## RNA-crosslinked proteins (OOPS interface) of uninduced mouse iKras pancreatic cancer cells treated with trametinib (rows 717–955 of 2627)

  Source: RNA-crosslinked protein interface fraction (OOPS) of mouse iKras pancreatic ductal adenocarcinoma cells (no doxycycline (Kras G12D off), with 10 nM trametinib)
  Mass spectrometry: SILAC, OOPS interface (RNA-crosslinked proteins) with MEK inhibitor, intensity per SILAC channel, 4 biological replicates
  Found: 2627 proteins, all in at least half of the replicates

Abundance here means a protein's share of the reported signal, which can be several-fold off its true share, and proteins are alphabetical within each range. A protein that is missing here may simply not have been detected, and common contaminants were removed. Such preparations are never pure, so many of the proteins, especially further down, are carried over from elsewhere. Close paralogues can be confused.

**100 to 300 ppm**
gene,name,known_location
Aatf,Protein AATF,nucleus and nucleolus
Abcf2,ATP-binding cassette sub-family F member 2,
Acly,ATP-citrate synthase,cytoplasm and cytosol
Acp2,Lysosomal acid phosphatase,lysosome
Ahsa1,Activator of 90 kDa heat shock protein ATPase homolog 1,cytoplasm and cytosol
Akr1b1,Aldo-keto reductase family 1 member B1,cytoplasm
Anxa8,Annexin A8,
Ap3b1,AP-3 complex subunit beta-1,cytoplasmic vesicle and clathrin-coated vesicle membrane
Arhgdia,Rho GDP-dissociation inhibitor 1,cytoplasm
Atic,Bifunctional purine biosynthesis protein ATIC,cytoplasm and cytosol
Aven,Cell death regulator Aven,endomembrane system
Bop1,Ribosome biogenesis protein BOP1,nucleus and nucleolus
Bzw1,eIF5-mimic protein 2,
Bzw2,eIF5-mimic protein 1,cytoplasm
Cap1,Adenylyl cyclase-associated protein 1,cell membrane
Capn2,Calpain-2 catalytic subunit,cytoplasm and cell membrane
Casp8,Caspase-8,cytoplasm and nucleus
Cbx5,Chromobox protein homolog 5,nucleus and chromosome
Cd47,Leukocyte surface antigen CD47,cell membrane
Cdc73,Parafibromin,nucleus
Ckb,Creatine kinase B-type,cytoplasm and cytosol
Cpd,Carboxypeptidase D,cell membrane
Cs,"Citrate synthase, mitochondrial",mitochondrion
Csnk2a1,Casein kinase II subunit alpha,nucleus
Cxadr,Coxsackievirus and adenovirus receptor homolog,cell membrane and basolateral cell membrane
Dcp1a,mRNA-decapping enzyme 1A,cytoplasm and p-body
Ddb1,DNA damage-binding protein 1,cytoplasm and nucleus
Ddx24,ATP-dependent RNA helicase DDX24,cytoplasm and nucleus
Ddx27,Probable ATP-dependent RNA helicase DDX27,nucleus and nucleolus
Ddx54,ATP-dependent RNA helicase DDX54,nucleus and nucleolus
Dek,Protein DEK,nucleus
Dnm2,Dynamin-2,cytoplasm and cytoskeleton
E9Q4S2,,
Eif2s2,Eukaryotic translation initiation factor 2 subunit 2,cytoplasm and cytosol
Eif4g3,Eukaryotic translation initiation factor 4 gamma 3,
Enpp1,Ectonucleotide pyrophosphatase/phosphodiesterase family member 1,cell membrane and basolateral cell membrane
Farp1,"FERM, ARHGEF and pleckstrin domain-containing protein 1",cell membrane and synapse
Gpx4,Phospholipid hydroperoxide glutathione peroxidase GPX4,mitochondrion and cytoplasm
Hk1,Hexokinase-1,mitochondrion and cytoplasm
Hspb1,Heat shock protein beta-1,cytoplasm and nucleus
Hyou1,Hypoxia up-regulated protein 1,endoplasmic reticulum
Kars1,Lysine--tRNA ligase,cytoplasm and cytosol
Kpna2,Importin subunit alpha-1,cytoplasm and nucleus
Lxn,Latexin,cytoplasm
Mal2,Protein MAL2,cell membrane and apical cell membrane
Map2,Microtubule-associated protein 2,cytoplasm and cytoskeleton
Mettl16,RNA N(6)-adenosine-methyltransferase METTL16,nucleus and cytoplasm
Mex3d,RNA-binding protein MEX3D,cytoplasm and nucleus
Mrpl41,Large ribosomal subunit protein mL41,mitochondrion
Mrps18a,Large ribosomal subunit protein mL66,mitochondrion
Myh14,Myosin-14,
Myo18a,Unconventional myosin-XVIIIa,Golgi and cytoplasm
Nap1l1,Nucleosome assembly protein 1-like 1,nucleus and cytoplasm
Nedd4l,E3 ubiquitin-protein ligase NEDD4-like,cytoplasm and Golgi
Nmt2,Glycylpeptide N-tetradecanoyltransferase 2,cytoplasm and membrane
Nol8,Nucleolar protein 8,nucleus and nucleolus
Nop16,Nucleolar protein 16,nucleus and nucleolus
Ogdh,2-oxoglutarate dehydrogenase complex component E1,mitochondrion and nucleus
Pacsin2,Protein kinase C and casein kinase substrate in neurons protein 2,cytoplasm and cytoskeleton
Pcdh1,Protocadherin 1,
Pdcd4,Programmed cell death protein 4,nucleus and cytoplasm
Pdia5,Protein disulfide-isomerase A5,endoplasmic reticulum
Pef1,Peflin,cytoplasm and endoplasmic reticulum
Pgd,"6-phosphogluconate dehydrogenase, decarboxylating",cytoplasm
Plcb3,"1-phosphatidylinositol 4,5-bisphosphate phosphodiesterase beta-3",cytoplasm and membrane
Plin3,Perilipin-3,lipid droplet and endosome membrane
Polr2a,DNA-directed RNA polymerase II subunit RPB1,nucleus and cytoplasm
Ppil4,Peptidyl-prolyl cis-trans isomerase-like 4,nucleus
Ppl,Periplakin,cell junction and desmosome
Psmc3,26S proteasome regulatory subunit 6A,cytoplasm and nucleus
Ptbp2,Polypyrimidine tract-binding protein 2,nucleus
Ptgfrn,Prostaglandin F2 receptor negative regulator,endoplasmic reticulum and Golgi
Ptgr3,Prostaglandin reductase-3,peroxisome
Pygb,"Glycogen phosphorylase, brain form",
Rab1a,Ras-related protein Rab-1A,Golgi and endoplasmic reticulum
Ranbp1,Ran-specific GTPase-activating protein,
Ranbp2,E3 SUMO-protein ligase RanBP2,nucleus and nuclear pore complex
Riok3,Serine/threonine-protein kinase RIO3,cytoplasm
Rnf13,E3 ubiquitin-protein ligase RNF13,endoplasmic reticulum and late endosome membrane
Rnmt,mRNA cap guanine-N(7) methyltransferase,nucleus
Rpp25l,Ribonuclease P protein subunit p25-like protein,nucleus
Rps15a,Small ribosomal subunit protein uS8,cytoplasm and nucleus
Rrp8,Ribosomal RNA-processing protein 8,nucleus and nucleolus
Ruvbl1,RuvB-like 1,nucleus and nucleoplasm
Scarb2,Lysosome membrane protein 2,lysosome
Septin9,Septin-9,cytoplasm and cytoskeleton
Sh3glb1,Endophilin-B1,cytoplasm and Golgi
Slc12a2,Solute carrier family 12 member 2,basolateral cell membrane
Slc39a10,Zinc transporter ZIP10,cell membrane and apical cell membrane
Snrpg,Small nuclear ribonucleoprotein G,cytoplasm and cytosol
Sorbs1,Sorbin and SH3 domain-containing protein 1,cell junction and adherens junction
Srrm1,Serine/arginine repetitive matrix protein 1,nucleus
Stau1,Double-stranded RNA-binding protein Staufen homolog 1,
Supt6h,Transcription elongation factor SPT6,nucleus
Top2a,DNA topoisomerase 2-alpha,cytoplasm and nucleus
Tpm1,Tropomyosin alpha-1 chain,cytoplasm and cytoskeleton
Ttll12,Tubulin--tyrosine ligase-like protein 12,cytoplasm and midbody
Txlna,Alpha-taxilin,
Utp20,Small subunit processome component 20 homolog,nucleus and nucleolus
Vapa,Vesicle-associated membrane protein-associated protein A,endoplasmic reticulum and cell membrane
Vps4b,Vacuolar protein sorting-associated protein 4B,late endosome membrane
Wdr33,pre-mRNA 3' end processing protein WDR33,nucleus
Ythdf1,YTH domain-containing family protein 1,cytoplasm and p-body
Zc3h15,Zinc finger CCCH domain-containing protein 15,cytoplasm and nucleus

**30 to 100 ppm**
gene,description,known_location
Acadl,"Long-chain specific acyl-CoA dehydrogenase, mitochondrial",mitochondrion
Actb,"Actin, cytoplasmic 1",cytoplasm and cytoskeleton
Afg2a,ATPase family gene 2 protein homolog A,cytoplasm and mitochondrion
Ahcy,Adenosylhomocysteinase,cytoplasm and melanosome
Ano6,Anoctamin-6,cell membrane
Anxa13,Annexin A13,apical cell membrane and cell membrane
Anxa7,Annexin A7,
Ap2b1,AP-2 complex subunit beta,cell membrane and membrane
Atxn2,Ataxin 2,
Avil,Advillin,cytoplasm and cytoskeleton
Brix1,Ribosome biogenesis protein BRX1 homolog,nucleus and nucleolus
Bysl,Bystin,cytoplasm and nucleus
Camk2d,Calcium/calmodulin-dependent protein kinase type II subunit delta,cell membrane and sarcolemma
Capza2,F-actin-capping protein subunit alpha-2,
Ccar1,Cell division cycle and apoptosis regulator protein 1,cytoplasm and perinuclear region
Ccdc47,PAT complex subunit CCDC47,endoplasmic reticulum and rough endoplasmic reticulum membrane
Cct6a,T-complex protein 1 subunit zeta,cytoplasm
Cep55,Centrosomal protein of 55 kDa,cytoplasm and cytoskeleton
Ckap5,Cytoskeleton-associated protein 5,cytoplasm and cytoskeleton
Cmpk1,UMP-CMP kinase,nucleus and cytoplasm
Col4a2,Collagen alpha-2(IV) chain,secreted and extracellular space
Colgalt1,Procollagen galactosyltransferase 1,endoplasmic reticulum
Crybg1,Crystallin beta-gamma domain containing 1,
Cux1,Homeobox protein cut-like 1,nucleus
Ddx18,ATP-dependent RNA helicase DDX18,nucleus and nucleolus
Ddx46,Probable ATP-dependent RNA helicase DDX46,nucleus and cajal body
Dhx38,Pre-mRNA-splicing factor ATP-dependent RNA helicase PRP16,
Dlg1,Disks large homolog 1,cell membrane and basolateral cell membrane
Dnajc10,DnaJ homolog subfamily C member 10,endoplasmic reticulum
Dst,Dystonin,cytoplasm and cytoskeleton
Edf1,Endothelial differentiation-related factor 1,cytoplasm and nucleus
Eef1b,Elongation factor 1-beta,
Efnb2,Ephrin-B2,cell membrane and cell junction
Eif2d,Eukaryotic translation initiation factor 2D,cytoplasm
Eif3e,Eukaryotic translation initiation factor 3 subunit E,cytoplasm and nucleus
Enpp4,Bis(5'-adenosyl)-triphosphatase enpp4,cell membrane
Esrp2,Epithelial splicing regulatory protein 2,nucleus
Etfa,"Electron transfer flavoprotein subunit alpha, mitochondrial",mitochondrion
Fnbp1l,Formin-binding protein 1-like,cytoplasm and cytoskeleton
Fnbp4,Formin-binding protein 4,
Gnai2,Guanine nucleotide-binding protein G(i) subunit alpha-2,cytoplasm and cytoskeleton
Gnas,Guanine nucleotide-binding protein G(s) subunit alpha isoforms short,cell membrane
Grb2,Growth factor receptor-bound protein 2,nucleus and cytoplasm
Hadha,"Trifunctional enzyme subunit alpha, mitochondrial",mitochondrion
Hars1,"Histidine--tRNA ligase, cytoplasmic",cytoplasm
Hcfc1,Host cell factor 1,nucleus and cytoplasm
Hdgf,Hepatoma-derived growth factor,nucleus and cytoplasm
Hdgfl2,Hepatoma-derived growth factor-related protein 2,cytoplasm and nucleus
Helz2,3'-5' exoribonuclease HELZ2,cytoplasm
Idh2,"Isocitrate dehydrogenase [NADP], mitochondrial",mitochondrion
Imp3,U3 small nucleolar ribonucleoprotein protein IMP3,nucleus and nucleolus
Ipo5,Importin-5,cytoplasm and nucleus
Irf2bpl,Probable E3 ubiquitin-protein ligase IRF2BPL,nucleus
Itgb5,Integrin beta-5,cell membrane
Iws1,Protein IWS1 homolog,nucleus
Klc1,Kinesin light chain 1,cell projection and growth cone
Kpna1,Importin subunit alpha-5,cytoplasm and nucleus
Lamtor1,Ragulator complex protein LAMTOR1,lysosome and late endosome membrane
Lemd3,Inner nuclear membrane protein Man1,nucleus
Lims1,LIM and senescent cell antigen-like-containing domain protein 1,cell junction and focal adhesion
Lmnb2,Lamin-B2,nucleus
Lrrfip1,Leucine-rich repeat flightless-interacting protein 1,nucleus and cytoplasm
Lsm2,U6 snRNA-associated Sm-like protein LSm2,nucleus
Ly75,Lymphocyte antigen 75,membrane
M6pr,Cation-dependent mannose-6-phosphate receptor,lysosome
Manf,Mesencephalic astrocyte-derived neurotrophic factor,secreted and endoplasmic reticulum
Map7d1,MAP7 domain-containing protein 1,cytoplasm and cytoskeleton
Me1,NADP-dependent malic enzyme,cytoplasm
Mfge8,Lactadherin,membrane and secreted
Mia2,Melanoma inhibitory activity protein 2,endoplasmic reticulum
Mrpl37,Large ribosomal subunit protein mL37,mitochondrion
Mrpl4,Large ribosomal subunit protein uL4m,mitochondrion
Mrpl9,Large ribosomal subunit protein bL9m,mitochondrion
Mrps27,Small ribosomal subunit protein mS27,cytoplasm and mitochondrion
Mrps7,Small ribosomal subunit protein uS7m,mitochondrion
Msi2,RNA-binding protein Musashi homolog 2,cytoplasm
Nme1,Nucleoside diphosphate kinase A,cytoplasm and nucleus
Npc1,NPC intracellular cholesterol transporter 1,late endosome membrane and lysosome
Npepps,Puromycin-sensitive aminopeptidase,cytoplasm and cytosol
Nup62,Nuclear pore glycoprotein p62,nucleus and nuclear pore complex
Optn,Optineurin,cytoplasm and perinuclear region
Pafah1b2,Platelet-activating factor acetylhydrolase IB subunit alpha2,cytoplasm
Paics,Bifunctional phosphoribosylaminoimidazole carboxylase/phosphoribosylaminoimidazole succinocarboxamide synthetase,
Pcyt1a,Choline-phosphate cytidylyltransferase A,cytoplasm and cytosol
Pds5b,Sister chromatid cohesion protein PDS5 homolog B,nucleus
Pin1,Peptidyl-prolyl cis-trans isomerase NIMA-interacting 1,nucleus and cytoplasm
Polr2b,DNA-directed RNA polymerase II subunit RPB2,nucleus
Ppan,Suppressor of SWI4 1 homolog,nucleus and nucleolus
Ppid,Peptidyl-prolyl cis-trans isomerase D,cytoplasm and nucleus
Ppp1cc,Serine/threonine-protein phosphatase PP1-gamma catalytic subunit,cytoplasm and nucleus
Ppp2ca,Serine/threonine-protein phosphatase 2A catalytic subunit alpha isoform,cytoplasm and nucleus
Prkcsh,Glucosidase 2 subunit beta,endoplasmic reticulum
Prp4k,Serine/threonine-protein kinase PRP4 homolog,nucleus and chromosome
Prpf19,Pre-mRNA-processing factor 19,nucleus and nucleoplasm
Psip1,PC4 and SFRS1-interacting protein,nucleus
Psmc6,26S proteasome regulatory subunit 10B,cytoplasm and nucleus
Pwp2,Periodic tryptophan protein 2 homolog,nucleus and nucleolus
Rab11b/Rab11a,Ras-related protein Rab-11B,recycling endosome membrane and cytoplasmic vesicle
Rab14,Ras-related protein Rab-14,recycling endosome and early endosome membrane
Rab5c,Ras-related protein Rab-5C,cell membrane and early endosome membrane
Rab6a/Rab6b,Ras-related protein Rab-6A,Golgi and cytoplasmic vesicle
Rap1b,Ras-related protein Rap-1b,cell membrane and cytoplasm
Rbbp6,E3 ubiquitin-protein ligase RBBP6,nucleus and nucleolus
Rbm17,Splicing factor 45,nucleus
Rbm4,RNA-binding protein 4,nucleus and nucleolus
Rbm5,RNA-binding protein 5,nucleus
Rbm7,RNA-binding protein 7,nucleus and nucleoplasm
Rnf20,E3 ubiquitin-protein ligase BRE1A,nucleus
Rnps1,RNA-binding protein with serine-rich domain 1,nucleus and cytoplasm
Rpl15,Large ribosomal subunit protein eL15,cytoplasm
Rprd2,Regulation of nuclear pre-mRNA domain-containing protein 2,
Rrp15,RRP15-like protein,
Rrp1b,Ribosomal RNA processing protein 1 homolog B,nucleus and nucleolus
S100a10,Protein S100-A10,
S100a16,Protein S100-A16,nucleus and nucleolus
Septin2,Septin-2,cytoplasm and cytoskeleton
Serpinb6,Serpin B6,cytoplasm
Sh3pxd2b,SH3 and PX domain-containing protein 2B,cytoplasm and cell projection
Slc25a5,ADP/ATP translocase 2,mitochondrion and membrane
Slc38a2,Sodium-coupled neutral amino acid symporter 2,cell membrane
Slirp,"SRA stem-loop-interacting RNA-binding protein, mitochondrial",mitochondrion and nucleus
Snrnp27,U4/U6.U5 small nuclear ribonucleoprotein 27 kDa protein,nucleus
Srpk1,SRSF protein kinase 1,cytoplasm and nucleus
Strap,Serine-threonine kinase receptor-associated protein,cytoplasm and nucleus
Sun2,SUN domain-containing protein 2,nucleus and endosome membrane
Tia1,Cytotoxic granule-associated RNA binding protein 1,
Top2b,DNA topoisomerase 2-beta,nucleus and nucleolus
Top3b,DNA topoisomerase 3-beta-1,
Usp10,Ubiquitin carboxyl-terminal hydrolase 10,cytoplasm and nucleus
Vapb,Vesicle-associated membrane protein-associated protein B,endoplasmic reticulum
Vcam1,Vascular cell adhesion protein 1,cell membrane and secreted
Wdr43,WD repeat-containing protein 43,nucleus and nucleolus
Xpo1,Exportin-1,cytoplasm and nucleus
Yars1,"Tyrosine--tRNA ligase, cytoplasmic",cytoplasm and nucleus
Ythdf2,YTH domain-containing family protein 2,cytoplasm and cytosol